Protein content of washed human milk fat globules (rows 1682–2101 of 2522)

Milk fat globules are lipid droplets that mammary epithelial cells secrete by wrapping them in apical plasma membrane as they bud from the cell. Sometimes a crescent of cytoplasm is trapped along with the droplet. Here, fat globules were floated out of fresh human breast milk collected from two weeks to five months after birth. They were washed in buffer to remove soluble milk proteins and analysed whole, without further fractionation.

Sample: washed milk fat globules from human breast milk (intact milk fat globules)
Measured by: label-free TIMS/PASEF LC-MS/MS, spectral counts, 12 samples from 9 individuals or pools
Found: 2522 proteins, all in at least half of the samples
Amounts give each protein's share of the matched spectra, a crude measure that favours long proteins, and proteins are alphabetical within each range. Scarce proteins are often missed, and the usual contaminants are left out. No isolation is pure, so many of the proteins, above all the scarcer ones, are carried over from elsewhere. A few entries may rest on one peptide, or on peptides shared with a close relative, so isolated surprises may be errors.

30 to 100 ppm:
Arf-GAP with coiled-coil, ANK repeat and PH domain-containing protein 2 (ACAP2) [Q15057]; Acyl-CoA-binding domain-containing protein 5 (ACBD5) [Q5T8D3]; Aconitate hydratase, mitochondrial (ACO2) [Q99798]; Acylphosphatase-2 (ACYP2) [P14621]; Adhesion G-protein coupled receptor G1 (ADGRG1) [Q9Y653]; Adhesion G-protein coupled receptor G6 (ADGRG6) [Q86SQ4]; Adenosine kinase (ADK) [P55263]; Beta-2 adrenergic receptor (ADRB2) [P07550]; Adenylosuccinate lyase (ADSL) [P30566]; Adenylosuccinate synthetase isozyme 2 (ADSS2) [P30520]; Apoptosis-inducing factor 1, mitochondrial (AIFM1) [O95831]; Adenylate kinase 4, mitochondrial (AK4) [P27144]; CD166 antigen (ALCAM) [Q13740]; Chitobiosyldiphosphodolichol beta-mannosyltransferase (ALG1) [Q9BT22]; Dol-P-Glc:Glc(2)Man(9)GlcNAc(2)-PP-Dol alpha-1,2-glucosyltransferase (ALG10/ALG10B) [Q5BKT4]; Dol-P-Man:Man(7)GlcNAc(2)-PP-Dol alpha-1,6-mannosyltransferase (ALG12) [Q9BV10]; Dolichyl pyrophosphate Man9GlcNAc2 alpha-1,3-glucosyltransferase (ALG6) [Q9Y672]; Alpha-1,2-mannosyltransferase ALG9 (ALG9) [Q9H6U8]; Rabankyrin-5 (ANKFY1) [Q9P2R3]; AP-1 complex subunit sigma-1A (AP1S1) [P61966]; AP-2 complex subunit sigma (AP2S1) [P53680]; Apolipoprotein L2 (APOL2) [Q9BQE5]; MICOS complex subunit MIC27 (APOOL) [Q6UXV4]; DCC-interacting protein 13-beta (APPL2) [Q8NEU8]; ADP-ribosylation factor GTPase-activating protein 1 (ARFGAP1) [Q8N6T3]; ADP-ribosylation factor GTPase-activating protein 3 (ARFGAP3) [Q9NP61].
Rho GTPase-activating protein 10 (ARHGAP10) [A1A4S6]; ADP-ribosylation factor-like protein 6-interacting protein 1 (ARL6IP1) [Q15041]; ADP-ribosylation factor-like protein 8B (ARL8B) [Q9NVJ2]; Armadillo-like helical domain-containing protein 3 (ARMH3) [Q5T2E6]; Actin-related protein 2/3 complex subunit 5 (ARPC5) [O15511]; Arylsulfatase A (ARSA) [P15289]; Acid ceramidase (ASAH1) [Q13510]; Isoaspartyl peptidase/L-asparaginase (ASRGL1) [Q7L266]; Ubiquitin-like modifier-activating enzyme ATG7 (ATG7) [O95352]; ATP synthase F(0) complex subunit g, mitochondrial (ATP5MG) [O75964]; ATP synthase F(0) complex subunit k, mitochondrial (ATP5MK) [Q96IX5]; ATP synthase peripheral stalk subunit d, mitochondrial (ATP5PD) [O75947]; Renin receptor (ATP6AP2) [O75787]; Ataxin-2-like protein (ATXN2L) [Q8WWM7]; Late secretory pathway protein AVL9 homolog (AVL9) [Q8NBF6]; Beta-1,3-galactosyltransferase 5 (B3GALT5) [Q9Y2C3]; Beta-1,3-glucosyltransferase (B3GLCT) [Q6Y288]; BAG family molecular chaperone regulator 5 (BAG5) [Q9UL15]; BAR/IMD domain-containing adapter protein 2-like 1 (BAIAP2L1) [Q9UHR4]; Apoptosis regulator BAX (BAX) [Q07812]; Breakpoint cluster region protein (BCR) [P11274]; Dehydrogenase/reductase SDR family member 6 (BDH2) [Q9BUT1]; Golgi-resident adenosine 3',5'-bisphosphate 3'-phosphatase (BPNT2) [Q9NX62]; B box and SPRY domain-containing protein (BSPRY) [Q5W0U4]; Butyrophilin subfamily 3 member A3 (BTN3A3) [O00478]; Glycoprotein-N-acetylgalactosamine 3-beta-galactosyltransferase 1 (C1GALT1) [Q9NS00].
C1GALT1-specific chaperone 1 (C1GALT1C1) [Q96EU7]; Uncharacterized protein C6orf15 (C6orf15) [Q6UXA7]; Carbonic anhydrase 13 (CA13) [Q8N1Q1]; Multifunctional protein CAD (CAD) [P27708]; Calcium/calmodulin-dependent protein kinase type II subunit delta (CAMK2D) [Q13557]; Cysteine--tRNA ligase, cytoplasmic (CARS1) [P49589]; Caspase-4 (CASP4) [P49662]; Caspase-8 (CASP8) [Q14790]; Coiled-coil and C2 domain-containing protein 1B (CC2D1B) [Q5T0F9]; Coiled-coil domain-containing protein 124 (CCDC124) [Q96CT7]; Cyclin-Y (CCNY) [Q8ND76]; CD151 antigen (CD151) [P48509]; Myeloid cell surface antigen CD33 (CD33) [P20138]; CD44 antigen (CD44) [P16070]; CD63 antigen (CD63) [P08962]; Cadherin-1 (CDH1) [P12830]; Protein CDV3 homolog (CDV3) [Q9UKY7]; Complement factor I (CFI) [P05156]; Cofilin-2 (CFL2) [Q9Y281]; Charged multivesicular body protein 4a (CHMP4A) [Q9BY43]; CLIP-associating protein 1 (CLASP1) [Q7Z460]; Claudin-7 (CLDN7) [O95471]; Clathrin light chain A (CLTA) [P09496]; CKLF-like MARVEL transmembrane domain-containing protein 6 (CMTM6) [Q9NX76]; Protein canopy homolog 3 (CNPY3) [Q9BT09]; COMM domain-containing protein 2 (COMMD2) [Q86X83].
Cytochrome c oxidase subunit 4 isoform 1, mitochondrial (COX4I1) [P13073]; Carboxypeptidase Q (CPQ) [Q9Y646]; Protein CREG1 (CREG1) [O75629]; Protein disulfide isomerase CRELD2 (CRELD2) [Q6UXH1]; Crk-like protein (CRKL) [P46109]; Casein kinase I isoform gamma-2 (CSNK1G2) [P78368]; Lysosomal protective protein (CTSA) [P10619]; Dipeptidyl peptidase 1 (CTSC) [P53634]; Cullin-1 (CUL1) [Q13616]; Cullin-5 (CUL5) [Q93034]; NADH-cytochrome b5 reductase 1 (CYB5R1) [Q9UHQ9]; NADH-cytochrome b5 reductase 2 (CYB5R2) [Q6BCY4]; Dystroglycan 1 (DAG1) [Q14118]; Deoxycytidylate deaminase (DCTD) [P32321]; Dynactin subunit 4 (DCTN4) [Q9UJW0]; Dynactin subunit 5 (DCTN5) [Q9BTE1]; Beta-defensin 1 (DEFB1) [P60022]; Derlin-2 (DERL2) [Q9GZP9]; ATP-dependent RNA helicase DHX29 (DHX29) [Q7Z478]; DnaJ homolog subfamily B member 12 (DNAJB12) [Q9NXW2]; DnaJ homolog subfamily B member 9 (DNAJB9) [Q9UBS3]; DnaJ homolog subfamily C member 10 (DNAJC10) [Q8IXB1]; Deoxyribonuclease-1-like 1 (DNASE1L1) [P49184]; Dipeptidyl peptidase 2 (DPP7) [Q9UHL4]; Developmentally-regulated GTP-binding protein 2 (DRG2) [P55039]; Desmoplakin (DSP) [P15924].
Dynein light chain roadblock-type 1 (DYNLRB1) [Q9NP97]; Elongation factor-like GTPase 1 (EFL1) [Q7Z2Z2]; Ephrin-B2 (EFNB2) [P52799]; Interferon-induced, double-stranded RNA-activated protein kinase (EIF2AK2) [P19525]; Eukaryotic translation initiation factor 4E type 2 (EIF4E2) [O60573]; ELAV-like protein 1 (ELAVL1) [Q15717]; Elongin-B (ELOB) [Q15370]; Elongin-C (ELOC) [Q15369]; ER membrane protein complex subunit 10 (EMC10) [Q5UCC4]; ER membrane protein complex subunit 4 (EMC4) [Q5J8M3]; ER membrane protein complex subunit 8 (EMC8) [O43402]; Emerin (EMD) [P50402]; Mitochondrial enolase superfamily member 1 (ENOSF1) [Q7L5Y1]; Endoplasmic reticulum aminopeptidase 2 (ERAP2) [Q6P179]; Ergosterol biosynthetic protein 28 homolog (ERG28) [Q9UKR5]; Electron transfer flavoprotein subunit beta (ETFB) [P38117]; Exocyst complex component 1 (EXOC1) [Q9NV70]; Exocyst complex component 4 (EXOC4) [Q96A65]; Coagulation factor IX (F9) [P00740]; Fatty acid-binding protein 5 (FABP5) [Q01469]; FAS-associated death domain protein (FADD) [Q13158]; Fumarylacetoacetase (FAH) [P16930]; Protein FAM107B (FAM107B) [Q9H098]; Uncharacterized protein FAM241A (FAM241A) [Q8N8J7]; Protein FAM98A (FAM98A) [Q8NCA5]; F-BAR domain only protein 2 (FCHO2) [Q0JRZ9].
Fibroblast growth factor-binding protein 1 (FGFBP1) [Q14512]; Bis(5'-adenosyl)-triphosphatase (FHIT) [P49789]; Acyl-coenzyme A diphosphatase FITM2 (FITM2) [Q8N6M3]; FK506-binding protein 15 (FKBP15) [Q5T1M5]; Fructosamine-3-kinase (FN3K) [Q9H479]; Fibronectin type-III domain-containing protein 3A (FNDC3A) [Q9Y2H6]; 4-galactosyl-N-acetylglucosaminide 3-alpha-L-fucosyltransferase FUT6 (FUT6) [P51993]; G0/G1 switch protein 2 (G0S2) [P27469]; Glucose-6-phosphatase 3 (G6PC3) [Q9BUM1]; Galactose mutarotase (GALM) [Q96C23]; Polypeptide N-acetylgalactosaminyltransferase 3 (GALNT3) [Q14435]; Glutamine amidotransferase-like class 1 domain-containing protein 3, mitochondrial (GATD3) [P0DPI2]; Guanylate-binding protein 1 (GBP1/GBP2) [P32455]; Guanylate-binding protein 3 (GBP3) [Q9H0R5]; Glutamate--cysteine ligase regulatory subunit (GCLM) [P48507]; Golgi to ER traffic protein 4 homolog (GET4) [Q7L5D6]; Elongation factor G, mitochondrial (GFM1) [Q96RP9]; Gamma-glutamylcyclotransferase (GGCT) [O75223]; PDZ domain-containing protein GIPC2 (GIPC2) [Q8TF65]; ARF GTPase-activating protein GIT2 (GIT2) [Q14161]; Glutamate dehydrogenase 1, mitochondrial (GLUD1) [P00367]; Guanine nucleotide-binding protein subunit alpha-14 (GNA14) [O95837]; Glucosamine 6-phosphate N-acetyltransferase (GNPNAT1) [Q96EK6]; Vesicle transport protein GOT1B (GOLT1B) [Q9Y3E0]; Aspartate aminotransferase, mitochondrial (GOT2) [P00505]; Integral membrane protein GPR180 (GPR180) [Q86V85].
G-protein coupled receptor family C group 5 member C (GPRC5C) [Q9NQ84]; Glutathione peroxidase 3 (GPX3) [P22352]; Glycogen synthase kinase-3 alpha (GSK3A) [P49840]; Glutathione S-transferase A1 (GSTA1) [P08263]; Glutathione S-transferase Mu 2 (GSTM2) [P28161]; Glutathione S-transferase Mu 3 (GSTM3) [P21266]; GTP-binding protein 1 (GTPBP1) [O00178]; Beta-glucuronidase (GUSB) [P08236]; Histone H2A.Z (H2AZ1/H2AZ2) [P0C0S5]; Histone H2B type 1-O (H2BC17) [P23527]; Very-long-chain (3R)-3-hydroxyacyl-CoA dehydratase 2 (HACD2) [Q6Y1H2]; Hydroxyacylglutathione hydrolase, mitochondrial (HAGH) [Q16775]; Hemoglobin subunit beta (HBB) [P68871]; Protein deacetylase HDAC6 (HDAC6) [Q9UBN7]; Beta-hexosaminidase subunit beta (HEXB) [P07686]; Hepatocyte growth factor-regulated tyrosine kinase substrate (HGS) [O14964]; Hexokinase-1 (HK1) [P19367]; HLA class II histocompatibility antigen, DP beta 1 chain (HLA-DPB1) [P04440]; Putative HLA class I histocompatibility antigen, alpha chain H (HLA-H) [P01893]; Hydroxymethylglutaryl-CoA lyase, mitochondrial (HMGCL) [P35914]; Heterogeneous nuclear ribonucleoprotein A3 (HNRNPA3) [P51991]; Heterogeneous nuclear ribonucleoprotein F (HNRNPF) [P52597]; Heterogeneous nuclear ribonucleoprotein L (HNRNPL) [P14866]; Hippocalcin-like protein 1 (HPCAL1) [P37235]; Serine protease hepsin (HPN) [P05981]; 11-beta-hydroxysteroid dehydrogenase type 2 (HSD11B2) [P80365].
17-beta-hydroxysteroid dehydrogenase type 2 (HSD17B2) [P37059]; Isoamyl acetate-hydrolyzing esterase 1 homolog (IAH1) [Q2TAA2]; Intercellular adhesion molecule 1 (ICAM1) [P05362]; Insulin-degrading enzyme (IDE) [P14735]; Interferon-induced 35 kDa protein (IFI35) [P80217]; Cation-independent mannose-6-phosphate receptor (IGF2R) [P11717]; Insulin-like growth factor-binding protein 2 (IGFBP2) [P18065]; Immunoglobulin kappa variable 1-5 (IGKV1-5) [P01602]; Immunoglobulin lambda variable 3-9 (IGLV3-9/IGLV3-21) [A0A075B6K5]; Immunoglobulin superfamily member 8 (IGSF8) [Q969P0]; Scaffold protein ILK (ILK) [Q13418]; MICOS complex subunit MIC60 (IMMT) [Q16891]; Importin-4 (IPO4) [Q8TEX9]; Importin-9 (IPO9) [Q96P70]; Ras GTPase-activating-like protein IQGAP2 (IQGAP2) [Q13576]; Inosine triphosphate pyrophosphatase (ITPA) [Q9BY32]; Bifunctional peptidase and (3S)-lysyl hydroxylase JMJD7 (JMJD7) [P0C870]; Josephin-2 (JOSD2) [Q8TAC2]; Junction plakoglobin (JUP) [P14923]; Intermediate conductance calcium-activated potassium channel protein 4 (KCNN4) [O15554]; Kallikrein-6 (KLK6) [Q92876]; Importin subunit alpha-5 (KPNA1) [P52294]; Dolichyl-diphosphooligosaccharide--protein glycosyltransferase subunit KCP2 (KRTCAP2) [Q8N6L1]; Endoribonuclease LACTB2 (LACTB2) [Q53H82]; La-related protein 4 (LARP4) [Q71RC2]; LEM domain-containing protein 2 (LEMD2) [Q8NC56].
Galectin-1 (LGALS1) [P09382]; LHFPL tetraspan subfamily member 2 protein (LHFPL2) [Q6ZUX7]; Endoplasmic reticulum junction formation protein lunapark (LNPK) [Q9C0E8]; U6 snRNA-associated Sm-like protein LSm2 (LSM2) [Q9Y333]; Lipolysis-stimulated lipoprotein receptor (LSR) [Q86X29]; Lymphocyte antigen 6D (LY6D) [Q14210]; Lysophospholipase-like protein 1 (LYPLAL1) [Q5VWZ2]; ADP-ribose glycohydrolase MACROD1 (MACROD1) [Q9BQ69]; Alpha-mannosidase 2C1 (MAN2C1) [Q9NTJ4]; Dual specificity mitogen-activated protein kinase kinase 4 (MAP2K4) [P45985]; S-adenosylmethionine synthase isoform type-2 (MAT2A) [P31153]; Mucolipin-3 (MCOLN3) [Q8TDD5]; Protein MEMO1 (MEMO1) [Q9Y316]; Glutathione S-transferase 3, mitochondrial (MGST3) [O14880]; Molybdopterin synthase catalytic subunit (MOCS2) [O96007]; Mitochondrial pyruvate carrier 2 (MPC2) [O95563]; Myosin-14 (MYH14) [Q7Z406]; Unconventional myosin-XVIIIa (MYO18A) [Q92614]; N-alpha-acetyltransferase 10 (NAA10) [P41227]; N-alpha-acetyltransferase 15, NatA auxiliary subunit (NAA15) [Q9BXJ9]; N-alpha-acetyltransferase 25, NatB auxiliary subunit (NAA25) [Q14CX7]; Alpha-N-acetylglucosaminidase (NAGLU) [P54802]; NAD(P)H-hydrate epimerase (NAXE) [Q8NCW5]; F-box only protein 50 (NCCRP1) [Q6ZVX7]; SH2/SH3 adapter protein NCK1 (NCK1) [P16333]; Protein NDRG3 (NDRG3) [Q9UGV2].
Bifunctional heparan sulfate N-deacetylase/N-sulfotransferase 1 (NDST1) [P52848]; NADH dehydrogenase [ubiquinone] 1 alpha subcomplex subunit 10, mitochondrial (NDUFA10) [O95299]; NADH dehydrogenase [ubiquinone] 1 beta subcomplex subunit 10 (NDUFB10) [O96000]; NADH dehydrogenase [ubiquinone] 1 beta subcomplex subunit 9 (NDUFB9) [Q9Y6M9]; NADH dehydrogenase [ubiquinone] iron-sulfur protein 2, mitochondrial (NDUFS2) [O75306]; NADH dehydrogenase [ubiquinone] iron-sulfur protein 8, mitochondrial (NDUFS8) [O00217]; E3 ubiquitin-protein ligase NEDD4-like (NEDD4L) [Q96PU5]; Ubiquitin-like protein NEDD8 (NEDD8) [Q15843]; Neudesin (NENF) [Q9UMX5]; NIPA-like protein 2 (NIPAL2) [Q9H841]; Probable aminopeptidase NPEPL1 (NPEPL1) [Q8NDH3]; Nucleophosmin (NPM1) [P06748]; Netrin-4 (NTN4) [Q9HB63]; NudC domain-containing protein 1 (NUDCD1) [Q96RS6]; Nuclear transport factor 2 (NUTF2) [P61970]; Oxysterol-binding protein-related protein 10 (OSBPL10) [Q9BXB5]; Oligosaccharyltransferase complex subunit OSTC (OSTC) [Q9NRP0]; Succinyl-CoA:3-ketoacid coenzyme A transferase 1, mitochondrial (OXCT1) [P55809]; Serine/threonine-protein kinase PAK 4 (PAK4) [O96013]; Partitioning defective 6 homolog beta (PARD6B) [Q9BYG5]; Propionyl-CoA carboxylase beta chain, mitochondrial (PCCB) [P05166]; Protocadherin beta-4 (PCDHB4) [Q9Y5E5]; Prenylcysteine oxidase 1-like (PCYOX1L) [Q8NBM8]; Programmed cell death protein 5 (PDCD5) [O14737]; Platelet-derived growth factor C (PDGFC) [Q9NRA1]; Pyruvate dehydrogenase E1 component subunit alpha, somatic form, mitochondrial (PDHA1) [P08559].
Pyruvate dehydrogenase E1 component subunit beta, mitochondrial (PDHB) [P11177]; Xaa-Pro dipeptidase (PEPD) [P12955]; Peroxisomal membrane protein PEX16 (PEX16) [Q9Y5Y5]; Phosphoribosylformylglycinamidine synthase (PFAS) [O15067]; ATP-dependent 6-phosphofructokinase, platelet type (PFKP) [Q01813]; Phytanoyl-CoA dioxygenase domain-containing protein 1 (PHYHD1) [Q5SRE7]; GPI-anchor transamidase (PIGK) [Q92643]; GPI ethanolamine phosphate transferase 3, catalytic subunit (PIGO) [Q8TEQ8]; GPI-anchor transamidase component PIGT (PIGT) [Q969N2]; Peptidyl-prolyl cis-trans isomerase NIMA-interacting 1 (PIN1) [Q13526]; Phosphatidylinositol 5-phosphate 4-kinase type-2 alpha (PIP4K2A) [P48426]; Phosphatidylinositol 4-phosphate 5-kinase type-1 gamma (PIP5K1C) [O60331]; Phosphatidylserine decarboxylase proenzyme, mitochondrial (PISD) [Q9UG56]; PITH domain-containing protein 1 (PITHD1) [Q9GZP4]; Cytosolic phospholipase A2 (PLA2G4A) [P47712]; Phospholipase A-2-activating protein (PLAA) [Q9Y263]; Phospholipase B-like 1 (PLBD1) [Q6P4A8]; 1-phosphatidylinositol 4,5-bisphosphate phosphodiesterase gamma-2 (PLCG2) [P16885]; Phospholipid scramblase 3 (PLSCR3) [Q9NRY6]; Phospholipid transfer protein (PLTP) [P55058]; Patatin-like phospholipase domain-containing protein 6 (PNPLA6) [Q8IY17]; DNA-directed RNA polymerases I, II, and III subunit RPABC3 (POLR2H) [P52434]; Phosphopantothenate--cysteine ligase (PPCS) [Q9HAB8]; Serine/threonine-protein phosphatase PP1-alpha catalytic subunit (PPP1CA) [P62136]; Serine/threonine-protein phosphatase 2A 56 kDa regulatory subunit gamma isoform (PPP2R5C) [Q13362]; Protein phosphatase 3 catalytic subunit alpha (PPP3CA) [Q08209].
Serine/threonine-protein phosphatase 5 (PPP5C) [P53041]; Palmitoyl-protein thioesterase 1 (PPT1) [P50897]; Protein kinase C beta type (PRKCB) [P05771]; Protein kinase C epsilon type (PRKCE) [Q02156]; Protein arginine N-methyltransferase 5 (PRMT5) [O14744]; Proteasome subunit beta type-9 (PSMB9) [P28065]; Proteasome inhibitor PI31 subunit (PSMF1) [Q92530]; N-acetyltaurine hydrolase (PTER) [Q96BW5]; Protein tyrosine phosphatase type IVA 3 (PTP4A3) [O75365]; Serine/threonine-protein phosphatase 2A activator (PTPA) [Q15257]; Tyrosine-protein phosphatase non-receptor type 6 (PTPN6) [P29350]; Receptor-type tyrosine-protein phosphatase F (PTPRF) [P10586]; Transcriptional regulator protein Pur-beta (PURB) [Q96QR8]; Pyrroline-5-carboxylate reductase 3 (PYCR3) [Q53H96]; Glutaminyl-peptide cyclotransferase-like protein (QPCTL) [Q9NXS2]; Rab11 family-interacting protein 5 (RAB11FIP5) [Q9BXF6]; Ras-related protein Rab-15 (RAB15) [P59190]; Ras-related protein Rab-4A (RAB4A) [P20338]; Rab-like protein 3 (RABL3) [Q5HYI8]; Ras-related C3 botulinum toxin substrate 2 (RAC2) [P15153]; Ran-specific GTPase-activating protein (RANBP1) [P43487]; Rap1 GTPase-GDP dissociation stimulator 1 (RAP1GDS1) [P52306]; Ras GTPase-activating protein 2 (RASA2) [Q15283]; RNA-binding protein 3 (RBM3) [P98179]; Ral guanine nucleotide dissociation stimulator-like 2 (RGL2) [O15211]; E3 ubiquitin-protein ligase RNF170 (RNF170) [Q96K19].
Putative ribosomal protein eL39-like 5 (RPL39P5) [Q59GN2]; Ribosomal protein eS27-like (RPS27L) [Q71UM5]; Small ribosomal subunit protein uS14 (RPS29) [P62273]; Ribosomal protein S6 kinase alpha-3 (RPS6KA3) [P51812]; Ras suppressor protein 1 (RSU1) [Q15404]; RNA 3'-terminal phosphate cyclase (RTCA) [O00442]; RWD domain-containing protein 1 (RWDD1) [Q9H446]; Protein S100-A11 (S100A11) [P31949]; Protein S100-A6 (S100A6) [P06703]; Serum amyloid A-1 protein (SAA1) [P0DJI8]; Secretory carrier-associated membrane protein 3 (SCAMP3) [O14828]; Secretory carrier-associated membrane protein 4 (SCAMP4) [Q969E2]; Sec1 family domain-containing protein 2 (SCFD2) [Q8WU76]; Secernin-2 (SCRN2) [Q96FV2]; N-terminal kinase-like protein (SCYL1) [Q96KG9]; Protein transport protein Sec24B (SEC24B) [O95487]; Ethanolaminephosphotransferase 1 (SELENOI) [Q9C0D9]; Selenoprotein K (SELENOK) [Q9Y6D0]; Selenoprotein M (SELENOM) [Q8WWX9]; Selenoprotein P (SELENOP) [P49908]; Thioredoxin reductase-like selenoprotein T (SELENOT) [P62341]; Septin-11 (SEPTIN11) [Q9NVA2]; Serine incorporator 3 (SERINC3) [Q13530]; Plasma protease C1 inhibitor (SERPING1) [P05155]; Actin-histidine N-methyltransferase (SETD3) [Q86TU7]; Small glutamine-rich tetratricopeptide repeat-containing protein alpha (SGTA) [O43765].
SH3 domain-binding glutamic acid-rich-like protein 2 (SH3BGRL2) [Q9UJC5]; Endophilin-A2 (SH3GL1) [Q99961]; SH3 domain-containing YSC84-like protein 1 (SH3YL1) [Q96HL8]; Superkiller complex protein 2 (SKIC2) [Q15477]; Superkiller complex protein 3 (SKIC3) [Q6PGP7]; Mitochondrial dicarboxylate carrier (SLC25A10) [Q9UBX3]; Electrogenic aspartate/glutamate antiporter SLC25A13, mitochondrial (SLC25A13) [Q9UJS0]; Equilibrative nucleoside transporter 1 (SLC29A1) [Q99808]; Zinc transporter 7 (SLC30A7) [Q8NEW0]; Zinc transporter ZIP11 (SLC39A11) [Q8N1S5]; SRA stem-loop-interacting RNA-binding protein, mitochondrial (SLIRP) [Q9GZT3]; Synaptosomal-associated protein 47 (SNAP47) [Q5SQN1]; Vacuolar-sorting protein SNF8 (SNF8) [Q96H20]; Sorting nexin-17 (SNX17) [Q15036]; Sorting nexin-3 (SNX3) [O60493]; C-Jun-amino-terminal kinase-interacting protein 4 (SPAG9) [O60271]; Signal peptidase complex subunit 3 (SPCS3) [P61009]; Kunitz-type protease inhibitor 1 (SPINT1) [O43278]; Signal peptide peptidase-like 2A (SPPL2A) [Q8TCT8]; SPRY domain-containing protein 4 (SPRYD4) [Q8WW59]; Serine palmitoyltransferase 2 (SPTLC2) [O15270]; Spermidine synthase (SRM) [P19623]; Single-stranded DNA-binding protein, mitochondrial (SSBP1) [Q04837]; Stanniocalcin-1 (STC1) [P52823]; Syntaxin-7 (STX7) [O15400]; Formylglycine-generating enzyme (SUMF1) [Q8NBK3].
Small VCP/p97-interacting protein (SVIP) [Q8NHG7]; E3 ubiquitin-protein ligase synoviolin (SYVN1) [Q86TM6]; Antigen peptide transporter 1 (TAP1) [Q03518]; TBC1 domain family member 15 (TBC1D15) [Q8TC07]; TBC1 domain family member 9B (TBC1D9B) [Q66K14]; Tubulin-folding cofactor B (TBCB) [Q99426]; V-type proton ATPase 116 kDa subunit a 3 (TCIRG1) [Q13488]; Testis-expressed protein 264 (TEX264) [Q9Y6I9]; Transferrin receptor protein 1 (TFRC) [P02786]; Transforming growth factor beta receptor type 3 (TGFBR3) [Q03167]; Transmembrane emp24 domain-containing protein 1 (TMED1) [Q13445]; Transmembrane protein 102 (TMEM102) [Q8N9M5]; Transmembrane protein 135 (TMEM135) [Q86UB9]; Transmembrane protein 238 (TMEM238) [C9JI98]; Mechanosensitive cation channel TMEM63A (TMEM63A) [O94886]; DGAT1/2-independent enzyme synthesizing storage lipids (TMEM68) [Q96MH6]; Transmembrane protein 87A (TMEM87A) [Q8NBN3]; Sigma intracellular receptor 2 (TMEM97) [Q5BJF2]; Protein O-mannosyl-transferase TMTC3 (TMTC3) [Q6ZXV5]; Thioredoxin-related transmembrane protein 4 (TMX4) [Q9H1E5]; Tumor necrosis factor receptor superfamily member 1A (TNFRSF1A) [P19438]; Tumor necrosis factor ligand superfamily member 10 (TNFSF10) [P50591]; Torsin-1A-interacting protein 2 (TOR1AIP2) [Q8NFQ8]; Trophoblast glycoprotein (TPBG) [Q13641]; Tropomyosin alpha-1 chain (TPM1) [P09493]; Tropomyosin alpha-3 chain (TPM3) [P06753].
Thiopurine S-methyltransferase (TPMT) [P51580]; Tumor necrosis factor receptor type 1-associated DEATH domain protein (TRADD) [Q15628]; Trafficking protein particle complex subunit 3 (TRAPPC3) [O43617]; Thiosulfate sulfurtransferase (TST) [Q16762]; Tetratricopeptide repeat protein 1 (TTC1) [Q99614]; Tetratricopeptide repeat protein 39B (TTC39B) [Q5VTQ0]; Tubulin--tyrosine ligase-like protein 12 (TTLL12) [Q14166]; Elongation factor Tu, mitochondrial (TUFM) [P49411]; NEDD8-activating enzyme E1 catalytic subunit (UBA3) [Q8TBC4]; NEDD8-conjugating enzyme Ubc12 (UBE2M) [P61081]; Ubiquitin-conjugating enzyme E2 variant 2 (UBE2V2) [Q15819]; Ubiquitin conjugation factor E4 A (UBE4A) [Q14139]; Ubiquilin-2 (UBQLN2) [Q9UHD9]; UBX domain-containing protein 1 (UBXN1) [Q04323]; 2-hydroxyacylsphingosine 1-beta-galactosyltransferase (UGT8) [Q16880]; Protein unc-13 homolog B (UNC13B) [O14795]; Protein unc-45 homolog A (UNC45A) [Q9H3U1]; Cytochrome b-c1 complex subunit 9 (UQCR10) [Q9UDW1]; Cytochrome b-c1 complex subunit 10 (UQCR11) [O14957]; Cytochrome b-c1 complex subunit Rieske, mitochondrial (UQCRFS1) [P47985]; Ubiquitin carboxyl-terminal hydrolase 24 (USP24) [Q9UPU5]; Non-selective voltage-gated ion channel VDAC3 (VDAC3) [Q9Y277]; Vitamin K epoxide reductase complex subunit 1 (VKORC1) [Q9BQB6]; Vitamin K epoxide reductase complex subunit 1-like protein 1 (VKORC1L1) [Q8N0U8]; Vacuolar protein sorting-associated protein 37B (VPS37B) [Q9H9H4]; WD repeat domain phosphoinositide-interacting protein 1 (WIPI1) [Q5MNZ9].
Protein YIF1A (YIF1A) [O95070]; YTH domain-containing family protein 3 (YTHDF3) [Q7Z739]; Palmitoyltransferase ZDHHC2 (ZDHHC2) [Q9UIJ5]; Centromere/kinetochore protein zw10 homolog (ZW10) [O43264].